# INTS1 – Integrator complex subunit 1, Sus scrofa

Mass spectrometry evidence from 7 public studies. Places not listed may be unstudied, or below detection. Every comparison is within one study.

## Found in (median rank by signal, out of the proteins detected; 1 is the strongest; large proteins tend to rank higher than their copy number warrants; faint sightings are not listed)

granulosa cells: no. 1000 of 3700 (2 studies, 840 to 1200)
pancreas: no. 2300 of 6500 (2 studies, 930 to 3800)
pancreatic ductal organoids: no. 3900 of 8300 (1 study)
endometrium: no. 3200 of 5100 (1 study)
anterior pituitary cells: no. 3700 of 6400 (1 study)